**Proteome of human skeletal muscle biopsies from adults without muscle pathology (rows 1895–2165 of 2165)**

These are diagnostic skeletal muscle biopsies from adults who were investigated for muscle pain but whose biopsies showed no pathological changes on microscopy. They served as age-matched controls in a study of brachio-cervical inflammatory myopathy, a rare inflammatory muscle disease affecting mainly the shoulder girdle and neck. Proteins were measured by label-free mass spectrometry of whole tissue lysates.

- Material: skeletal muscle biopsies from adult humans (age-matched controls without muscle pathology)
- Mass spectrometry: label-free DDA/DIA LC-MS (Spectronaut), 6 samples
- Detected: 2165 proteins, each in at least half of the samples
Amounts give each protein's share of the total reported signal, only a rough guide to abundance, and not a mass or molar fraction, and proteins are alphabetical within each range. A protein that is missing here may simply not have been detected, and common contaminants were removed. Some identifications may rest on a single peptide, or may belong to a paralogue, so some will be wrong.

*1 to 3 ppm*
- AARS1
- ABHD5
- ACSS1
- ACSS2
- ACTR1B
- ADK
- AGK
- AKT3
- APIP
- APMAP
- APOL1
- ARCN1
- ARF4
- ARIH2
- ARPC1B
- ARPC5
- ATP6V1H
- ATPAF2
- BCAP29
- BCKDHA
- BCKDHB
- BLTP2
- BNIP3
- BTF3
- CAPG
- CBX3
- CD14
- CDNF
- CEFIP
- CFD
- CLASP1
- CLYBL
- COASY
- COG3
- COMT
- COPB1
- COX11
- CRADD
- CRK
- CTPS1
- CTSZ
- CYFIP1
- DAP3
- DCTN4
- DKC1
- DNASE1L1
- DTWD2
- EFEMP1
- EGLN1
- EHBP1L1
- EHD4
- EIF1AY/EIF1AX
- EPB41
- EPB41L2
- EPHX2
- ERGIC1
- ESYT2
- FAM210B
- FLAD1
- FLNB
- FUNDC1
- GAA
- GART
- GCA
- GGACT
- GGT5
- GLIPR2
- GNA13
- GPAT3
- GPHN
- GSK3B
- GSTM4
- GTF2I
- H3-3A
- HBS1L
- HIF1AN
- HMBS
- HMCN2
- HMGB2
- HMOX2
- HNRNPF
- HPRT1
- ICMT
- IGLV1-47
- IGLV3-10
- IL4I1
- INPP1
- ISYNA1
- ITGB1BP2
- ITIH1
- ITIH4
- JCHAIN
- KHDRBS1
- LAMTOR1
- LCP1
- LETM1
- LGALS3BP
- LGALSL
- LSM4
- LUC7L2
- LZIC
- MAN2C1
- MAP2K4
- MAPK9
- MFSD10
- MGLL
- MICU1
- MOCS2
- MOGS
- MPP1
- MRPL28
- MRPL41
- MRPS30
- MRPS31
- MRPS35
- MT-CO3
- MTDH
- MVP
- MXRA5
- MYO18B
- MYORG
- NAPG
- NDUFAF6
- NOP56
- NOP58
- NRBP1
- NRIP1
- NUDT19
- OSBPL9
- OSTF1
- PCID2
- PCNA
- PCYT1A
- PDCL3
- PDE5A
- PDP1
- PDXP
- PGAM5
- PGM3
- PGRMC1
- PIGS
- PIP4K2B
- PITPNA
- PLCL1
- PLIN1
- PRPF19
- PRPSAP1
- PRUNE1
- PSMG1
- PTPMT1
- RAB1A
- RAB6A
- RAP1A
- RBKS
- RBM8A
- REXO2
- RNASE1
- ROBO3
- RPS29
- RRM2B
- SDCBP
- SEC11A
- SEC23A
- SEC61B
- SEC61G
- SF1
- SH3GLB2
- SKIC3
- SMU1
- SPARCL1
- SRP72
- SRPK3
- STAT1
- STAT5B
- STK25/STK26/STK24
- STRN3
- STX4
- SUN2
- TAF15
- TAPT1
- TFRC
- TGFB1I1
- THOC2
- THOP1
- TMEM245
- TMX2
- TNC
- TNPO1
- TPD52L2
- TRIM25
- TXN2
- TXNDC12
- TXNRD2
- TYMP
- UBE2F
- UBE2O
- UBXN4
- UFSP2
- VPS13A
- VPS13C
- VPS29
- VPS51
- VWA8
- YARS2

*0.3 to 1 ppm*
- AGPAT1
- ALDH16A1
- ASB4
- ATP6V1E1
- B2M
- C1QA
- C5
- CDK5RAP3
- CDS2
- CEP20
- CHTOP
- CORO1C
- DBN1
- DNAJA3
- DNAJB5
- DNMT1
- EMC1
- FAAH
- G6PD
- GALNT2
- GLUL
- GM2A
- GMPPA
- GOLT1B
- GUF1
- IGKV1D-33/IGKV1-33
- IGLV3-21
- IREB2
- KIF1C/KIF16B/KIF13A/…
- MAGOHB
- MEMO1
- MLF2
- MRPL47
- MRPS18A
- NIBAN2
- NUDCD2
- OTUD6B
- PDIA4
- PSIP1
- PUF60
- PXMP2
- RABEP1
- RDH11
- SEC24B
- SELENOO
- SENP8
- SERPINH1
- SIRT2
- SLC1A4
- SLC29A1
- TATDN1
- TJP1
- TM9SF3
- TYW5
- UBE3A
- USP10
- VPS37A

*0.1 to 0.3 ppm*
- APOA2
- CYRIA
- GNAQ
- GPNMB
- NUDT16
- NUMA1

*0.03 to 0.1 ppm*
- COPS7B
- FGGY
- PGPEP1

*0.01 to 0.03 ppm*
- C8B